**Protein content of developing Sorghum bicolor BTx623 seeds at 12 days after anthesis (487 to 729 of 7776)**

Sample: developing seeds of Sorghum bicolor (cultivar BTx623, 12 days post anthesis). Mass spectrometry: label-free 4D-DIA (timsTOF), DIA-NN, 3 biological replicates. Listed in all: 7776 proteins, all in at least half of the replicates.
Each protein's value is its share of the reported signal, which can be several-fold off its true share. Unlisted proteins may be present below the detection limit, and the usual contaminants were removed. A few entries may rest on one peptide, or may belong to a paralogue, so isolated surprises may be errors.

SORBI_3002G394600 – Proteasome subunit alpha type [C5X3Y6] — 380 ppm
SORBI_3003G305100 – Uncharacterized protein [C5XKV2] — 380 ppm
SORBI_3001G196700 – Serine carboxypeptidase S28 family protein [C5WW86] — 380 ppm
SORBI_3009G001500 – Peptidyl-prolyl cis-trans isomerase [C5YXY3] — 380 ppm
SORBI_3004G264700 – ATP synthase subunit O, mitochondrial [C5Y090] — 380 ppm
SORBI_3002G200600 – 60S ribosomal protein L34 [C5XCS8] — 380 ppm
SORBI_3001G264901 – Uncharacterized protein [C5Y2T9] — 380 ppm
SORBI_3001G178100 – Inositol-1-monophosphatase [A0A1B6QJI5] — 380 ppm
SORBI_3001G283200 – PCI domain-containing protein [A0A1B6QLN2] — 380 ppm
SORBI_3007G009200 – adenylate kinase [C5YLV3] — 380 ppm
SORBI_3001G517600 – Large ribosomal subunit protein uL18 C-terminal eukaryotes domain-containing protein [C5WZW1] — 380 ppm
SORBI_3004G343200 – S-(hydroxymethyl)glutathione dehydrogenase [C5XVU9] — 380 ppm
SORBI_3002G131700 – RRM domain-containing protein [A0A1W0W3M4] — 380 ppm
SORBI_3009G195700 – Proline iminopeptidase [A0A1B6P9J3] — 380 ppm
SORBI_3001G434400 – Ubiquitin-fold modifier-conjugating enzyme 1 [C5WQV8] — 370 ppm
SORBI_3004G282100 – CAAX prenyl protease [C5Y0Y9] — 370 ppm
SORBI_3004G244000 – Pyruvate dehydrogenase E1 component subunit alpha [C5XZ73] — 370 ppm
SORBI_3010G038800 – Nucleosome assembly protein 1 [A0A1W0VRB9] — 370 ppm
SORBI_3009G247100 – Carboxypeptidase [C5YWH3] — 370 ppm
SORBI_3009G052200 – Dihydrolipoyl dehydrogenase [C5Z0L0] — 370 ppm
SORBI_3004G214000 – adenine phosphoribosyltransferase [C5XXM4] — 370 ppm
SORBI_3004G055700 – Glycine cleavage system H protein [C5XW40] — 370 ppm
SORBI_3004G232700 – PLAT domain-containing protein [C5XYN8] — 370 ppm
SORBI_3004G255700 – Uncharacterized protein [A0A194YSP9] — 370 ppm
S250_18C08.10 – Tryptophan synthase [Q8W0T4] — 370 ppm
SORBI_3001G457000 – ATP synthase subunit gamma, mitochondrial [C5WST3] — 370 ppm
SORBI_3007G071500 – Photosystem II 10 kDa polypeptide, chloroplastic [C5YIF3] — 370 ppm
EIF6 – Eukaryotic translation initiation factor 6 [C5YM65] — 370 ppm
SORBI_3002G215700 – aldehyde dehydrogenase (NAD(+)) [C5XDP9] — 370 ppm
SORBI_3009G069600 – Malic enzyme [C5YU98] — 370 ppm
SORBI_3010G049100 – Acyl-coenzyme A oxidase [C5Z4S4] — 370 ppm
SORBI_3003G328800 – Tubulin beta chain [C5XMJ4] — 370 ppm
SORBI_3001G324500 – Cystatin domain-containing protein [C5WVG6] — 370 ppm
SORBI_3006G070830 – Cell wall invertase [A0A109ND96] — 370 ppm
SORBI_3004G155800 – Acetolactate synthase [A0A1Z5RMP2] — 370 ppm
SORBI_3009G178500 – Bifunctional inhibitor/plant lipid transfer protein/seed storage helical domain-containing protein [C5YZX4] — 370 ppm
SORBI_3002G409800 – Xylose isomerase [A0A1B6QG50] — 360 ppm
SORBI_3003G222200 – NADP-dependent oxidoreductase domain-containing protein [A0A1B6Q4Q3] — 360 ppm
PURA1 – Adenylosuccinate synthetase 1, chloroplastic [C5WVW2] — 360 ppm
SORBI_3004G103700 – Large ribosomal subunit protein uL16y [A0A1Z5RLT7] — 360 ppm
SORBI_3003G219400 – RRM domain-containing protein [C5XR08] — 360 ppm
SORBI_3002G090700 – Uncharacterized protein [C5X218] — 360 ppm
SORBI_3002G155100 – ACT domain-containing protein [C5X893] — 360 ppm
SORBI_3001G042200 – Mitochondrial Rho GTPase [A0A1B6QH82] — 360 ppm
SORBI_3004G058600 – Succinate-semialdehyde dehydrogenase [A0A194YMX1] — 360 ppm
SORBI_3006G161300 – Legumain prodomain domain-containing protein [C5YCZ0] — 360 ppm
SORBI_3004G152900 – Cytosol aminopeptidase domain-containing protein [C5XSJ5] — 360 ppm
SORBI_3009G139900 – Guanosine nucleotide diphosphate dissociation inhibitor [C5YXW7] — 360 ppm
SORBI_3001G498400 – RNA helicase [C5WXS7] — 360 ppm
SORBI_3003G052500 – Photosystem I reaction center subunit XI, chloroplastic [A0A1B6Q1J7] — 360 ppm
SORBI_3003G049800 – DNA/RNA-binding protein Alba-like domain-containing protein [C5XNE3] — 360 ppm
SORBI_3008G081900 – Clp R domain-containing protein [A0A1B6PCG3] — 360 ppm
SORBI_3010G163600 – Uncharacterized protein [C5Z487] — 360 ppm
SORBI_3010G141600 – Formate dehydrogenase, mitochondrial [C5Z2Z6] — 360 ppm
SORBI_3004G256500 – Enhancer of mRNA-decapping protein 4 WD40 repeat region domain-containing protein [C5XZS6] — 350 ppm
SORBI_3001G416800 – Histone H2A [C5WPC3] — 350 ppm
SORBI_3004G154300 – Ubiquitin-like modifier-activating enzyme 5 [A0A194YQ00] — 350 ppm
SORBI_3006G264201 – Chlorophyll a-b binding protein, chloroplastic [A0A1Z5RFN9] — 350 ppm
SORBI_3003G332000 – Protein RETICULATA-RELATED 3, chloroplastic [A0A1B6Q6Q2] — 350 ppm
SORBI_3006G228000 – Uncharacterized protein [C5YGM9] — 350 ppm
SORBI_3001G022800 – Actin-1 [C5WTY3] — 350 ppm
SORBI_3004G045300 – Ribosomal protein L19 [C5XVB3] — 350 ppm
SORBI_3001G115500 – Importin N-terminal domain-containing protein [C5WN20] — 340 ppm
SORBI_3003G134800 – Coatomer subunit beta [A0A1B6Q307] — 340 ppm
SORBI_3004G233700 – Fibronectin type III-like domain-containing protein [C5XYP5] — 340 ppm
SORBI_3002G062500 – methylmalonate-semialdehyde dehydrogenase (CoA acylating) [C5XBV0] — 340 ppm
SORBI_3002G401500 – Sec16 Sec23-binding domain-containing protein [A0A1B6QFY2] — 340 ppm
SORBI_3004G246200 – dihydropyrimidine dehydrogenase (NADP(+)) [C5XZ92] — 340 ppm
SORBI_3009G016201 – Protein transport protein Sec61 subunit beta [A0A1Z5R0D6] — 340 ppm
SORBI_3007G040900 – Embryo surrounding factor 1 brassicaceae domain-containing protein [A0A1Z5R8V4] — 340 ppm
SORBI_3006G268900 – Clathrin light chain [C5YAK6] — 340 ppm
SORBI_3002G350600 – TOG domain-containing protein [C5XCD3] — 340 ppm
SORBI_3001G128400 – Proteasome subunit beta [C5WNX2] — 340 ppm
SORBI_3004G210000 – ACT domain-containing protein [C5XX95] — 340 ppm
SORBI_3004G101900 – Citrate synthase [C5XYK7] — 340 ppm
SORBI_3001G037800 – NAD-dependent epimerase/dehydratase domain-containing protein [A0A1B6QH96] — 340 ppm
SORBI_3004G139700 – Uncharacterized protein [A0A194YQQ7] — 340 ppm
SORBI_3002G358400 – eRF1/Pelota-like N-terminal domain-containing protein [C5XD37] — 340 ppm
SORBI_3002G384700 – 30S ribosomal protein S4, chloroplastic [A0A1W0W7E0] — 340 ppm
SORBI_3010G008200 – Bifunctional inhibitor/plant lipid transfer protein/seed storage helical domain-containing protein [A0A194YGN0] — 340 ppm
SORBI_3004G280700 – Mitochondrial import inner membrane translocase subunit [C5Y0X6] — 340 ppm
SORBI_3006G105900 – Glyceraldehyde-3-phosphate dehydrogenase [A0A1B6PLB3] — 340 ppm
SORBI_3002G217200 – Uncharacterized protein [C5XDR4] — 340 ppm
SORBI_3001G407700 – leucine--tRNA ligase [C5WNJ7] — 330 ppm
SORBI_3009G052600 – UspA domain-containing protein [C5Z0L4] — 330 ppm
SORBI_3003G420900 – S-formylglutathione hydrolase [C5XHR2] — 330 ppm
SORBI_3003G022200 – Uncharacterized protein [C5XL39] — 330 ppm
SORBI_3008G101000 – Uncharacterized protein [A0A1B6PCL2] — 330 ppm
SORBI_3008G118500 – Tryptophan--tRNA ligase, cytoplasmic [C5YPE5] — 330 ppm
SORBI_3007G043400 – transaldolase [C5YGY0] — 330 ppm
SORBI_3004G197600 – glycerophosphodiester phosphodiesterase [C5XWE5] — 330 ppm
SORBI_3001G115700 – NADH dehydrogenase [ubiquinone] iron-sulfur protein 1, mitochondrial [C5WN22] — 330 ppm
SORBI_3009G037100 – Uncharacterized protein [A0A1Z5R0W2] — 330 ppm
SORBI_3009G045800 – Uncharacterized protein [C5Z052] — 330 ppm
SORBI_3003G291800 – Phosphotransferase [C5XJZ6] — 330 ppm
SORBI_3001G145400 – threonine--tRNA ligase [C5WQD6] — 330 ppm
SORBI_3002G374900 – Small ribosomal subunit protein uS2 [A0A1B6QFI3] — 330 ppm
SORBI_3002G007100 – Eukaryotic translation initiation factor 5A [A0A1B6Q8L9] — 330 ppm
SORBI_3005G110541 – Probable bifunctional methylthioribulose-1-phosphate dehydratase/enolase-phosphatase E1 [A0A109NDJ6] — 330 ppm
SORBI_3010G012800 – ACB domain-containing protein [C5Z2U1] — 330 ppm
SORBI_3001G227800 – 2-oxoadipate dioxygenase/decarboxylase [C5WZE8] — 330 ppm
SORBI_3008G185900 – RRM domain-containing protein [C5YSY6] — 330 ppm
SORBI_3008G132700 – ATP citrate synthase [C5YPW0] — 320 ppm
SORBI_3008G082500 – Alanine--tRNA ligase [C5YTZ0] — 320 ppm
SORBI_3002G286900 – Large ribosomal subunit protein eL14 domain-containing protein [C5X7L1] — 320 ppm
SORBI_3009G143100 – Cytochrome b6-f complex iron-sulfur subunit, chloroplastic [C5YY74] — 320 ppm
SORBI_3007G068300 – Tyrosinase copper-binding domain-containing protein [C5YIC3] — 320 ppm
SORBI_3009G002000 – Serine/threonine-protein kinase BSK1-like TPR repeats domain-containing protein [C5YXY8] — 320 ppm
SORBI_3003G404000 – Acyl-[acyl-carrier-protein] desaturase [C5XG99] — 320 ppm
SORBI_3004G247400 – EF-hand domain-containing protein [C5XZA3] — 320 ppm
SORBI_3001G465400 – dihydrolipoyllysine-residue succinyltransferase [A0A1B6QPT2] — 320 ppm
SORBI_3003G037800 – Uncharacterized protein [C5XM19] — 320 ppm
SORBI_3003G036400 – Eukaryotic translation initiation factor 3 subunit A [C5XM02] — 320 ppm
SORBI_3002G277100 – Triosephosphate isomerase [C5X695] — 320 ppm
SORBI_3004G039600 – 26S proteasome non-ATPase regulatory subunit 2 homolog [C5XUM4] — 320 ppm
SORBI_3007G029800 – Non-specific lipid-transfer protein [C5YMY0] — 320 ppm
SORBI_3004G099500 – 40S ribosomal protein S24 [C5XYI5] — 320 ppm
psaB – Photosystem I P700 chlorophyll a apoprotein A2 [A1E9S3] — 320 ppm
SORBI_3002G075900 – Dolichyl-diphosphooligosaccharide--protein glycosyltransferase 48 kDa subunit [C5XDA8] — 310 ppm
SORBI_3002G371400 – Stress-response A/B barrel domain-containing protein [A0A1B6QFH9] — 310 ppm
SORBI_3001G447300 – 68 kDa protein HP68 [C5WRR1] — 310 ppm
SORBI_3007G052700 – ACB domain-containing protein [C5YHF4] — 310 ppm
SORBI_3003G106500 – Uncharacterized protein [C5XF29] — 310 ppm
SORBI_3004G068300 – H(+)-exporting diphosphatase [C5XWX8] — 310 ppm
SORBI_3004G032000 – Proteasome subunit alpha type [C5XTW7] — 310 ppm
SORBI_3007G171000 – monodehydroascorbate reductase (NADH) [C5YN91] — 310 ppm
SORBI_3010G047700 – Starch synthase, chloroplastic/amyloplastic [A0A194YHA2] — 310 ppm
SORBI_3004G331900 – Transmembrane 9 superfamily member [A0A194YSR2] — 310 ppm
SORBI_3005G132400 – Alpha-mannosidase [C5Y397] — 310 ppm
SORBI_3010G073500 – 3-oxoacyl-[acyl-carrier-protein] synthase [C5Z5Z9] — 310 ppm
SORBI_3007G065500 – Putative glucose-6-phosphate translocator [A5Y3J9] — 310 ppm
SORBI_3009G119900 – Acyl carrier protein [C5YXB7] — 310 ppm
SORBI_3003G008600 – Eukaryotic translation initiation factor 3 subunit L [C5XJP4] — 310 ppm
SORBI_3004G330600 – Diphosphomevalonate decarboxylase [C5XUG8] — 310 ppm
SORBI_3003G400400 – Cystatin domain-containing protein [C5XG67] — 310 ppm
SORBI_3001G189000 – Peroxidase [A0A1B6QJR7] — 310 ppm
SORBI_3008G116600 – Metalloenzyme domain-containing protein [C5YPC1] — 310 ppm
SORBI_3006G275800 – 3-isopropylmalate dehydrogenase [C5YB10] — 310 ppm
SORBI_3009G198500 – Ras-related protein Rab7 [C5Z0Z3] — 310 ppm
psaC – Photosystem I iron-sulfur center [A1E9X5] — 310 ppm
SORBI_3003G084000 – Major facilitator superfamily (MFS) profile domain-containing protein [A0A1B6Q226] — 310 ppm
SORBI_3003G226200 – Neutral ceramidase [A0A1B6Q4S3] — 310 ppm
SORBI_3001G046400 – DUF642 domain-containing protein [C5WW49] — 310 ppm
SORBI_3007G180100 – Proline--tRNA ligase [A0A1Z5RBJ6] — 310 ppm
SORBI_3002G396700 – NADH dehydrogenase [ubiquinone] flavoprotein 1, mitochondrial [A0A1B6QFX4] — 310 ppm
SORBI_3004G311100 – inorganic diphosphatase [C5XSW9] — 300 ppm
SORBI_3001G530800 – T-complex protein 1 subunit delta [C5X0Z6] — 300 ppm
SORBI_3003G005200 – Longin domain-containing protein [A0A1B6Q0M0] — 300 ppm
SORBI_3009G149800 – Inhibitor I9 domain-containing protein [C5YYN1] — 300 ppm
SORBI_3007G224100 – Histidine kinase/HSP90-like ATPase domain-containing protein [C5YJP1] — 300 ppm
psbF – Cytochrome b559 subunit beta [A1E9U0] — 300 ppm
Sb01g021500 – Acireductone dioxygenase 1 [C5X1F5] — 300 ppm
SORBI_3003G045600 – Aminotransferase class I/classII large domain-containing protein [A0A1B6Q1A9] — 300 ppm
SORBI_3009G155600 – Uncharacterized protein [A0A1B6P8W9] — 300 ppm
SORBI_3001G144900 – Cupin type-1 domain-containing protein [A0A1Z5S5M9] — 300 ppm
SORBI_3001G440700 – Ribosomal protein eL8/eL30/eS12/Gadd45 domain-containing protein [C5WRK2] — 300 ppm
SORBI_3001G333500 – Clp R domain-containing protein [C5WWH8] — 300 ppm
SORBI_3007G211700 – 60S ribosomal protein L31 [C5YIT9] — 300 ppm
SORBI_3005G050600 – DNA/RNA-binding protein Alba-like domain-containing protein [C5Y5J3] — 300 ppm
SORBI_3001G208700 – Chloroplast inner envelope protein [A0A1Z5S6M4] — 300 ppm
SORBI_3010G032600 – Cytochrome c oxidase subunit Vb [C5Z3U6] — 300 ppm
SORBI_3001G304400 – NADH dehydrogenase [ubiquinone] 1 beta subcomplex subunit 8, mitochondrial [C5WSJ7] — 300 ppm
SORBI_3007G204600 – isoamylase [A0A1B6PJ17] — 300 ppm
SORBI_3010G221800 – Phosphoglycerate kinase [A0A194YKQ5] — 300 ppm
SORBI_3007G001600 – Uncharacterized protein [C5YLD2] — 300 ppm
SORBI_3006G058900 – Cytochrome b-c1 complex subunit Rieske, mitochondrial [C5YFA1] — 290 ppm
SORBI_3008G161800 – PCI domain-containing protein [C5YRI0] — 290 ppm
SORBI_3001G483100 – Proteasome subunit alpha type [C5WVT0] — 290 ppm
SORBI_3010G216200 – Glutaredoxin domain-containing protein [C5Z795] — 290 ppm
SORBI_3003G358600 – Alpha-1,4 glucan phosphorylase [C5XPV2] — 290 ppm
SORBI_3002G412800 – Stress-related protein [C5X4Y7] — 290 ppm
SORBI_3001G458200 – Translocon Sec61/SecY plug domain-containing protein [A0A1B6QPP8] — 290 ppm
SORBI_3001G449700 – hydroperoxide dehydratase [A0A1Z5SAM0] — 290 ppm
SORBI_3004G047200 – T-complex protein 1 subunit eta [C5XVC9] — 290 ppm
GSTL2 – Lambda glutathione transferase 2 [A0A1B6P694] — 290 ppm
SORBI_3008G004600 – E1 ubiquitin-activating enzyme [C5YQ24] — 290 ppm
SORBI_3010G258000 – Peptidyl-prolyl cis-trans isomerase [A0A1W0VUV9] — 290 ppm
SORBI_3001G148700 – Signal peptidase complex subunit 1 [C5WQG8] — 290 ppm
SORBI_3002G116000 – Starch synthase, chloroplastic/amyloplastic [A4ZVI4] — 290 ppm
SORBI_3010G264300 – NADH dehydrogenase [ubiquinone] 1 beta subcomplex subunit 9 [A0A1W0VUZ4] — 290 ppm
SORBI_3008G072200 – Coatomer subunit delta [C5YTK4] — 290 ppm
SORBI_3004G088501 – Coatomer subunit beta' [A0A194YNJ6] — 280 ppm
SORBI_3002G204200 – Ubiquitin-like domain-containing protein [C5XCV9] — 280 ppm
SORBI_3001G392800 – Uncharacterized protein [C5WME2] — 280 ppm
SORBI_3005G188100 – Proteasome subunit alpha type [C5Y6F3] — 280 ppm
SORBI_3002G049300 – 40S ribosomal protein S18 [C5XAE4] — 280 ppm
SORBI_3004G069850 – Cyclase [A0A1Z5RLA7] — 280 ppm
SORBI_3007G132900 – HMG-Y-related protein A [C5YL42] — 280 ppm
SORBI_3001G418600 – Uncharacterized protein [C5WPE1] — 280 ppm
SORBI_3009G215700 – Uncharacterized protein [A0A1B6P9Q8] — 280 ppm
SORBI_3007G192700 – NAC-A/B domain-containing protein [C5YHS2] — 280 ppm
SORBI_3008G038600 – diaminopimelate decarboxylase [C5YS29] — 280 ppm
SORBI_3008G179900 – Cysteine synthase [A0A1B6PEF6] — 280 ppm
SORBI_3004G000500 – STI1 domain-containing protein [A0A1Z5RK68] — 280 ppm
SORBI_3009G212300 – Eukaryotic translation initiation factor 3 subunit F [A0A1B6P9J7] — 280 ppm
SORBI_3002G223500 – Aminotransferase class I/classII large domain-containing protein [C5X291] — 280 ppm
SORBI_3010G159100 – DUF538 family protein [C5Z425] — 280 ppm
SORBI_3010G089500 – Annexin [C5Z6Y9] — 280 ppm
SORBI_3004G053500 – Cullin-associated NEDD8-dissociated protein 1 [C5XVJ1] — 280 ppm
SORBI_3004G124200 – Uncharacterized protein [C5Y009] — 280 ppm
SORBI_3004G297300 – Ubiquitin carboxyl-terminal hydrolase [C5XS03] — 280 ppm
SORBI_3009G205300 – Reticulon-like protein [C5Z1E9] — 270 ppm
SORBI_3005G080900 – Protein FAM136A [C5Y7A9] — 270 ppm
SORBI_3004G002200 – RuBisCO large subunit-binding protein subunit beta, chloroplastic [A0A194YN38] — 270 ppm
SORBI_3003G156400 – protein disulfide-isomerase [C5XJT8] — 270 ppm
SORBI_3010G012500 – ATOZI1 [C5Z2T8] — 270 ppm
SORBI_3005G064200 – Aspartic proteinase Asp1 [C5Y675] — 270 ppm
SORBI_3002G232400 – Coatomer subunit zeta [A0A1B6QD15] — 270 ppm
SORBI_3010G069400 – Ribosomal protein L19 [C5Z5W5] — 270 ppm
SORBI_3004G215700 – WPP domain-containing protein [C5XXP2] — 270 ppm
SORBI_3007G177200 – Proteasome subunit alpha type [C5YH32] — 270 ppm
SORBI_3007G120800 – Aminopeptidase [A0A1B6PHE0] — 270 ppm
SORBI_3003G124800 – MPN domain-containing protein [C5XGK3] — 270 ppm
SORBI_3002G261900 – GRAM domain-containing protein [A0A1B6QDK3] — 270 ppm
SORBI_3004G275600 – Acetylornithine deacetylase [C5Y0S1] — 270 ppm
SORBI_3010G149300 – E2 ubiquitin-conjugating enzyme [C5Z3I6] — 270 ppm
SORBI_3006G272600 – 4-coumarate--CoA ligase [A0A1B6PP80] — 270 ppm
SORBI_3001G324800 – Cystatin domain-containing protein [C5WVG9] — 270 ppm
SORBI_3003G158300 – Uncharacterized protein [A0A1B6Q3H8] — 260 ppm
SORBI_3001G458700 – 26S proteasome regulatory subunit 6B homolog [A0A1B6QPQ3] — 260 ppm
SORBI_3006G114800 – Uncharacterized protein [C5YAB0] — 260 ppm
SORBI_3002G214600 – 20 kDa chaperonin, chloroplastic [C5XDP0] — 260 ppm
SORBI_3006G043700 – 3-oxoacyl-[acyl-carrier-protein] reductase [C5YE75] — 260 ppm
SORBI_3001G054800 – H15 domain-containing protein [A0A1Z5S4I2] — 260 ppm
SORBI_3001G498500 – Phosphoserine aminotransferase [C5WWZ1] — 260 ppm
SORBI_3008G075200 – 3-deoxy-8-phosphooctulonate synthase [A0A1B6PC64] — 260 ppm
SORBI_3001G117800 – Coatomer subunit alpha [C5WN40] — 260 ppm
SORBI_3008G135600 – Osmotin-like protein [C5YPY7] — 260 ppm
SORBI_3001G408200 – non-specific serine/threonine protein kinase [A5HNE9] — 260 ppm
SORBI_3004G041500 – protein-serine/threonine phosphatase [C5XUP3] — 260 ppm
SORBI_3009G229400 – 60S acidic ribosomal protein P0 [C5YVH3] — 260 ppm
SORBI_3004G010000 – Carboxypeptidase [C5XS84] — 260 ppm
SORBI_3001G070500 – Photosystem I reaction center subunit III [C5WZ31] — 260 ppm
SORBI_3001G006400 – Outer envelope pore protein 24, chloroplastic [C5WRY9] — 260 ppm
SORBI_3005G189800 – Knottin scorpion toxin-like domain-containing protein [A0A1B6PTH2] — 260 ppm
SORBI_3002G177000 – Proton pump-interactor 1 [C5XAJ9] — 260 ppm
SORBI_3003G115100 – Importin subunit alpha [A0A1B6Q2M6] — 260 ppm
SORBI_3001G052900 – Thioredoxin domain-containing protein [C5WX30] — 260 ppm
SORBI_3008G135200 – Importin N-terminal domain-containing protein [C5YPY1] — 260 ppm
SORBI_3004G070800 – Protein TIC 21, chloroplastic [C5XX06] — 250 ppm
SORBI_3002G190900 – Succinate dehydrogenase subunit 7, mitochondrial [C5XC06] — 250 ppm
SORBI_3001G035600 – Chalcone-flavonone isomerase family protein [C5WV22] — 250 ppm
SORBI_3009G201500 – Chaperone protein ClpB1 [C5Z1B4] — 250 ppm